Cricetulus griseus I79_013956 (Host cell factor)

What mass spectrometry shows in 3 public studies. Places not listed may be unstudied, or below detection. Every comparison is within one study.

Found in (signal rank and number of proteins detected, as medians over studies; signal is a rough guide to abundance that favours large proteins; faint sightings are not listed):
CHO-K1GS cells: rank 1200 of 4700 (1 study)
CHO-K1 cells: rank 1500 of 4400 (3 studies, 1400 to 1600)

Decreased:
non-antibody-producing CHO-K1GS cells grown in shake-flask culture; stationary phase (168 h) vs exponential growth phase (96 h): 1.9-fold (n=4)